## Drosophila melanogaster Rilpl (RILP-like protein homolog)

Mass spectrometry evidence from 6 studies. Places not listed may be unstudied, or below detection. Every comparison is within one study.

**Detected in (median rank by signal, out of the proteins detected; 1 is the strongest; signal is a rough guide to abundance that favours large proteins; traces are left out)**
- prepupa [no. 2800 of 6900 (1 study)]
- S2R+ cells [no. 2400 of 4200 (1 study)]
- head [no. 3000 of 5300 (3 studies, 2700 to 3100)]

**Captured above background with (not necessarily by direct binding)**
- anti-GFP pull-downs from salivary glands of third instar Drosophila melanogaster larvae | MIM-Emerald pull-down vs yw control pull-down | 3.9-fold (n=4)